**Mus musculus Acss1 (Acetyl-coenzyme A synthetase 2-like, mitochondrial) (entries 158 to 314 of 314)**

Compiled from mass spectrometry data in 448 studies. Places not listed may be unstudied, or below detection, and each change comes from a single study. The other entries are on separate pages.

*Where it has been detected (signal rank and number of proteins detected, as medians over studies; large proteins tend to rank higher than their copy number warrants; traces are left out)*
- paw skin; #3500 of 6900 (2 studies, 3100 to 4000)
- peritoneal macrophages; #3500 of 6800 (1 study)
- bone marrow-derived macrophages; #3400 of 6300 (6 studies, 1700 to 4100)
- embryonic stem cells; #3200 of 5500 (6 studies, 2200 to 4500)
- embryo head; #3700 of 7400 (1 study)
- circle of Willis; #2700 of 4000 (1 study)
- neuroblastoma tumor; #4100 of 8200 (2 studies, 2300 to 5900)
- bone marrow inflammatory monocytes; #3700 of 6700 (1 study)
- epididymal white adipose tissue; #3600 of 6100 (2 studies, 2600 to 4600)
- activated splenocytes; #3300 of 5000 (1 study)
- gastruloids; #3400 of 5000 (1 study)
- pluripotent stem cells; #4000 of 7000 (1 study)
- gonadal white adipocytes; #4300 of 7600 (1 study)
- lymph node T cells; #4200 of 7000 (1 study)
- mast cells; #4100 of 6600 (1 study)
- dorsal root ganglion; #4500 of 7900 (3 studies, 3200 to 4800)
- sciatic nerve; #4500 of 7000 (3 studies, 3000 to 4600)
- Th2 cells; #4700 of 7100 (1 study)

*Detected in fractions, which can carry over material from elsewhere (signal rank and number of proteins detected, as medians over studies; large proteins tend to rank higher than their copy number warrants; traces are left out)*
- kidney tubular epithelial cells, mitochondria; #74 of 1400 (1 study)
- heart left ventricle, soluble fraction; #180 of 3800 (1 study)
- kidney, extracted fraction; #180 of 2300 (1 study)
- heart, mitochondria; #120 of 990 (14 studies, middle half 120 to 160)
- heart, decellularized extracellular matrix; #230 of 2600 (1 study)
- kidney, mitochondria; #160 of 1100 (2 studies, 120 to 210)
- T-cell blasts, exosomes; #300 of 3500 (1 study)
- heart, membranes; #340 of 3800 (2 studies, 240 to 430)
- brown adipose tissue, mitochondria; #190 of 1100 (7 studies, 150 to 210)
- skeletal muscle, cytosol; #240 of 1500 (1 study)
- skeletal muscle, mitochondria; #260 of 1000 (1 study)
- lung, extracellular vesicles; #520 of 3600 (1 study)
- brain, mitochondria; #550 of 3100 (1 study)
- splenic dendritic cells, intracellular compartment; #400 of 1500 (1 study)
- kidney, nuclear extract; #1000 of 7200 (1 study)
- bone marrow, membranes; #1200 of 8500 (1 study)
- frontal cortex, synaptosomes; #800 of 3000 (1 study)
- brain and spinal cord, myelin; #1000 of 4400 (1 study)
- gastrocnemius muscle, soluble fraction; #1100 of 4300 (1 study)
- cerebral cortex, synaptoneurosomes; #1600 of 8600 (1 study)
- lung, nuclear extract; #1900 of 7400 (1 study)
- hippocampus, synaptosomes; #2000 of 8100 (1 study)
- cerebral cortex, synaptosomes; #2400 of 8100 (1 study)
- brain microvessels, microvascular fragments; #2600 of 9100 (1 study)

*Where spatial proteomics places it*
- mitochondrion; cortical neurons, E14TG2a cells

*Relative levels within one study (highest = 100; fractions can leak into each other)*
- heart mitochondria 100, kidney mitochondria 40, brown adipose tissue mitochondria 29, liver mitochondria 4
- left ventricle 100, right ventricle 100, right atrium 49, left atrium 46
- kidney 100, brain 21, liver 15
- kidney 100, lung 11, spleen 2, thymus 1
- microglia 100, cultured microglia 46
- kidney 100, brain 16, liver 13
- heart 100, kidney 35, large intestine 16, stomach 15, down to gonadal adipose tissue 4
- sciatic nerve 100, dorsal spinal cord 98, paw skin 51, dorsal root ganglion 45

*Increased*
- primary B cells from mouse lymph nodes, activated in culture | rapamycin vs no rapamycin, both with anti-IgM + anti-CD40 + IL-4 | 1.6-fold (n=3)
- primary B cells from mouse lymph nodes | MYCi361 vs untreated, both activated | 1.7-fold (n=3)
- splenic CD23+ B cells from mice, purified and stimulated in vitro | TLR9 ligand added vs none, in wild-type B cells stimulated with anti-IgM and anti-CD40 | 1.8-fold (n=4)
- splenic CD23+ B cells from mice, purified and stimulated in vitro | TLR9 ligand added vs none, in Rock1 knockout B cells stimulated with anti-IgM and anti-CD40 | 2-fold (n=4)
- biceps femoris muscle of young mice | voluntary wheel running vs sedentary, male mice at ZT4 | 2-fold (n=3)
- biceps femoris muscle of young mice | voluntary wheel running vs sedentary, male mice at ZT16 | 1.7-fold (n=3)
- biceps femoris muscle of young mice | voluntary wheel running vs sedentary, female mice at ZT4 | 2.6-fold (n=3)
- biceps femoris muscle of young mice | voluntary wheel running vs sedentary, female mice at ZT16 | 2.4-fold (n=3)
- blastocysts from C57BL/6J female x PWK/PhJ male mice, cultured in vitro from 8-cell embryos vs full-grown oocytes of C57BL/6J female mice | blastocyst vs full-grown oocyte | quantified only in Blastocyst (n=2)
- single pre-implantation mouse embryos | FOXO inhibitor vs none, both under mTOR inhibitor for 2 days | 1.6-fold (n=5)
- single pre-implantation mouse embryos | FOXO inhibitor vs none, both under mTOR inhibitor for 5 days | 2-fold (n=4)
- single pre-implantation mouse embryos | FOXO inhibitor vs none, both with L-carnitine under mTOR inhibitor for 5 days | 2.4-fold (n=5)
- brown adipose tissue of mice | 12 weeks high-fat diet vs chow diet, in wild type | 1.4-fold (n=4)
- 46C mouse embryonic stem cells | 2i + LIF medium vs serum + LIF medium | 1.6-fold (n=2)
- epididymal visceral white adipose tissue of mice | 4 weeks high-fat diet then 4 weeks chow vs 8 weeks regular chow | 3.8-fold (n=5)
- gastrocnemius muscle of young mice | voluntary wheel running vs sedentary, male mice at ZT4 | 1.8-fold (n=3)
- gastrocnemius muscle of adult male mice | COX10 knockout vs wild type | 2.7-fold (n=3)
- immortalized adult-derived mouse microglial (IMG) cells | Kdm5b knockout pool vs wild type | 2.1-fold (n=3)
- immortalized adult-derived mouse microglial (IMG) cells | Kdm5b knockout pool vs wild type, both untreated | 2.3-fold (n=3)
- immortalized adult-derived mouse microglial (IMG) cells | Kdm5b knockout pool vs wild type, both with 50 mM ethanol for 24 h | 3.1-fold (n=3)
- kidney of C57BL/6J mice | 4 weeks vs 1 week of age | 3.7-fold (n=10)
- allograft tumors of mouse melanoma cells grown in C57BL/6 mice | Ndufs4 knockout vs non-targeting control | 1.7-fold (n=4)
- quadriceps muscle of young mice | voluntary wheel running vs sedentary, female mice at ZT16 | 1.8-fold (n=3)
- subcutaneous white adipose tissue of male C57BL/6J mice | cold (5 °C) vs thermoneutral (30 °C), 3 weeks | 4.2-fold (n=5)
- testes of adult mice | Mov10l1 conditional knockout vs littermate control | 1.8-fold (n=5)
- testis of six-week-old male C57 mice | NHWD870 (4 mg/kg, 3 weeks) vs untreated | 1.4-fold (n=3)
- white adipose tissue of mice | 5% protein vs 20% protein diet, both high-carbohydrate, wild type | 2.6-fold (n=4)

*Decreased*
- primary B cells from mouse lymph nodes, activated in culture | LPS + IL-4 stimulation vs naive | 2.9-fold (n=3)
- primary B cells from mouse lymph nodes | activated vs naive | 2.9-fold (n=3)
- CD19+ B cells sorted from lymph nodes of adult C57BL/6 mice | LPS and IL-4 (24 h) vs naive | 2.1-fold (n=3)
- B cells purified from lymph nodes of adult C57BL/6 mice | anti-CD40 (40 h) vs naive | 1.5-fold (n=3)
- B cells purified from lymph nodes of adult C57BL/6 mice | anti-CD40 + IL-4 (40 h) vs naive | 5.2-fold (n=3)
- B cells purified from lymph nodes of adult C57BL/6 mice | anti-IgM (40 h) vs naive | 4.7-fold (n=3)
- B cells purified from lymph nodes of adult C57BL/6 mice | anti-IgM + anti-CD40 (40 h) vs naive | 7.6-fold (n=3); this study has 2 more such comparisons
- cytoplasmic fraction of bone marrow cells from INR leukemic mice co-cultured with bone marrow endothelial cells | Compound 27 Elovl1 inhibitor (5 days) vs vehicle | 1.9-fold (n=3)
- Ly6C-high CD11b-low monocytes (homeostatic osteoclast precursors) sorted from bone marrow of mice | chronic inflammation vs control, in CD11b-low precursors | 2.6-fold (n=4)
- interscapular brown adipose tissue of mice | high-fat diet vs normal chow diet | 1.4-fold (n=4)
- brown adipose tissue of mice | Emc3 knockout vs floxed control | 1.6-fold (n=3)
- primary CD4+ T cells from mice transduced with a Foxk1 vector vs primary CD4+ T cells from mice transduced with an empty vector | FOXK1 overexpression vs empty vector, non-stimulated | 1.6-fold (n=4)
- primary CD4+ T cells from mice transduced with a Foxk1 vector vs primary CD4+ T cells from mice transduced with an empty vector | FOXK1 overexpression vs empty vector, both activated with CD3/CD28 for 24 h | 2-fold (n=4)
- primary CD4+ T cells from mice transduced with a Foxk1 vector vs primary CD4+ T cells from mice transduced with an empty vector | FOXK1 overexpression vs empty vector, both activated with CD3/CD28 for 48 h | 1.7-fold (n=4)
- primary CD4+ T cells from mice transduced with an empty vector | CD3/CD28 activation for 48 h vs non-stimulated, empty vector | 1.9-fold (n=4)
- CD8+ T cells from wild-type mice | CD3/CD28 stimulation for 48 h vs not stimulated, Foxk1 knockout | 6.4-fold (n=4)
- isolated colonic epithelial cells of mice | Citrobacter rodentium infection (14 days) vs uninfected, in epithelial Dhps-deleted mice | 1.9-fold (n=3)
- EpCAM+ colonic epithelial cells sorted from distal colon of C57BL/6 mice | wild-type C. rodentium-attached cells (6 dpi) vs uninfected | 1.7-fold (n=3)
- EpCAM+ colonic epithelial cells sorted from distal colon of C57BL/6 mice | CRM12 C. rodentium-attached cells (6 dpi) vs uninfected | 1.4-fold (n=3)
- in vitro activated cytotoxic T lymphocytes from mouse, maintained in IL-2 | Usp30 knockout vs wild type, IL-2 maintained | 2.8-fold (n=4)
- in vitro activated cytotoxic T lymphocytes from mouse, maintained in IL-2 | Usp30 knockout vs wild type, both restimulated with anti-CD3 for 4.5 h | 1.6-fold (n=4)
- in vitro activated cytotoxic T lymphocytes from mouse, maintained in IL-2 | Usp30 knockout vs wild type, both restimulated with anti-CD3 for 4.5 h plus cycloheximide | 2.8-fold (n=4)
- mouse embryonic stem cells (E14TG2a) differentiated towards epiblast-like cells | 24 h of epiblast-like cell induction vs untreated | 2.5-fold (n=4)
- mouse embryonic stem cells (E14TG2a) differentiated towards epiblast-like cells | 48 h of epiblast-like cell induction vs untreated | 12-fold (n=4)
- mouse embryonic stem cells (E14TG2a) differentiated towards epiblast-like cells | 72 h of epiblast-like cell induction vs untreated | 47-fold (n=4)
- mouse E14Tg2a embryonic stem cells | serum/LIF steady state vs 2iL ground state | quantified only in 2iL ground state (n=3)
- mouse E14Tg2a embryonic stem cells | epiblast-like stem cells (72 h) vs 2iL ground state | quantified only in 2iL ground state (n=3)
- mouse E14Tg2a embryonic stem cells | 2iL to serum/LIF for 1 day vs 2iL | 2.8-fold (n=3)
- mouse E14Tg2a embryonic stem cells | 2iL to serum/LIF for 3 days vs 2iL | quantified only in 2iL ground state (n=3)
- mouse E14Tg2a embryonic stem cells | 2iL to serum/LIF for 7 days vs 2iL | quantified only in 2iL ground state (n=3)
- epiblast-like cells differentiated for 48 h from mouse J1 embryonic stem cells vs naive mouse J1 embryonic stem cells cultured in 2i/LIF | epiblast-like cells (48 h differentiation) vs naive embryonic stem cells, both wild type | 6.8-fold (n=3)
- mouse embryonic stem cell-derived gastruloids | 96 h vs 0 h | quantified only in 0 h (n=3)
- mouse embryonic stem cell-derived gastruloids | 120 h vs 0 h | quantified only in 0 h (n=3)
- hearts of 26-day-old Bud23 fl/fl mice | Bud23 knockout (Mck-Cre) vs Cre-negative littermate control | 2-fold (n=3)
- hearts of mice | AAV wild-type Rbm20 vs PBS, in wild-type mice | 1.3-fold (n=4)
- hearts of mice | Rbm20-R636Q homozygous (DCM) vs wild type, both given PBS | 1.4-fold (n=4)
- NP-40 soluble fraction of left ventricles of 14-17 week old mice | Rbm20 R636Q knock-in vs wild type | 1.4-fold (n=6)
- immortalized adult-derived mouse microglial (IMG) cells | LPS (24 h) vs untreated, in Kdm5b knockout cells | 1.7-fold (n=3)
- immortalized mouse macrophages with CRISPR MARCKS knockout | LPS (24 h) vs untreated, in MARCKS knockout cells | 16-fold (n=3)
- intestinal epithelial cells isolated from the colon of mice | wild-type Citrobacter rodentium infection vs uninfected | 1.4-fold (n=2)
- kidney of adult mice | unilateral ureteral obstruction vs sham operation | 33-fold (n=5)
- kidney of mice with hepatocyte-specific Uox deletion and control mice | liver-specific Uox knockout vs control | 1.8-fold (n=6)
- liver of C57BL/6J mice | 4 weeks vs 1 week of age | quantified only in 1 week (n=10)
- lung tissue of mice | bleomycin-induced fibrosis at day 28 vs healthy day 0 | 1.7-fold (n=4)
- lung of adult C57BL/6J mice | bleomycin (21 days) vs PBS, in wild type | 1.6-fold (n=3)
- right ventricle of mice | Pkp2 conditional knockout vs control | 1.9-fold (n=5)
- subcutaneous white adipose tissue of adult male C57BL/6 mice | high-fat diet vs control diet | 2-fold (n=6)
- subcutaneous white adipose tissue of adult male C57BL/6 mice | high-fat diet in low responders vs control diet | 2-fold (n=5)

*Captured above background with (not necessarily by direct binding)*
- streptavidin pull-downs of mitochondrial proximity-labeled proteins from dissociated kidney cells of healthy C57BL/6 mice | photocatalyst CAT-S labeling vs no-catalyst control | 2.1-fold (n=3)

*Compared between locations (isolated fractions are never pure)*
- Mus musculus | abscess interface vs cortex, 10 days post infection | quantified only in Cortex 10 dpi (n=2)
- Mus musculus | brain capillary fraction vs whole brain lysate | 1.9-fold lower (n=4)
- Mus musculus | isolated brain endothelial cells vs full brain tissue | 1.8-fold higher (n=4)
- Mus musculus | GFP-positive interneurons vs GFP-negative cells, both from sham mice | 3-fold lower (n=6)
- Mus musculus | GFP-positive interneurons vs GFP-negative cells, both sham | 3.3-fold lower (n=6)
- Mus musculus | dorsal spinal cord vs dorsal root ganglia | 2.2-fold higher (n=6)
- Mus musculus mitochondria | heart vs brown adipose tissue | 3.6-fold higher (n=5)
- Mus musculus mitochondria | heart vs skeletal muscle mitochondria, fed | 8.9-fold higher (n=5)
- Mus musculus mitochondria | kidney vs liver | 9.1-fold higher (n=5)
- Mus musculus | kidney vs brain | 4.7-fold higher (n=2)
- Mus musculus | kidney vs brain | 6.1-fold higher (n=2)
- Mus musculus nuclear extract | kidney vs liver, ZT7 | quantified only in Kidney ZT7 (n=3)
- Mus musculus nuclear extract | kidney vs liver, ZT10 | 43-fold higher (n=3)
- Mus musculus | abscess vs cortex, 4 days post infection | 38-fold lower (n=3)
- Mus musculus | abscess vs cortex, 10 days post infection | quantified only in Cortex 10 dpi (n=2)
- heart tissue of mice | left atrium vs left ventricle | 2.1-fold lower (n=3)
- Mus musculus mitochondria | liver vs heart | 25-fold lower (n=5)
- Mus musculus | liver vs kidney | 1.7-fold lower (n=4)
- Mus musculus | liver vs brain | 1.4-fold lower (n=2)
- Mus musculus | liver vs brain | 1.3-fold lower (n=2)
- Mus musculus | lung vs kidney | 10-fold lower (n=3)
- Mus musculus nuclear extract | lung vs liver, ZT7 | quantified only in Lung ZT7 (n=3)
- Mus musculus nuclear extract | lung vs liver, ZT10 | 3.7-fold higher (n=3)
- Mus musculus | preCFU-E vs preMegE, both wild type | 1.6-fold higher (n=3)
- heart tissue of mice | right atrium vs right ventricle | 2-fold lower (n=3)
- Mus musculus | epithelial cell-enriched fraction vs whole jejunum tissue | 1.6-fold higher (n=9)
- Mus musculus T-cell blasts | TIS vs parental cell lysate | 17-fold higher (n=3)
- Mus musculus T-cell blasts | exosomes vs parental cell lysate | 5.8-fold higher (n=3)
- Mus musculus T-cell blasts | exosomes vs parental cell lysate | 91-fold higher (n=3)
- Mus musculus | thymus vs spleen | 2.5-fold lower (n=3)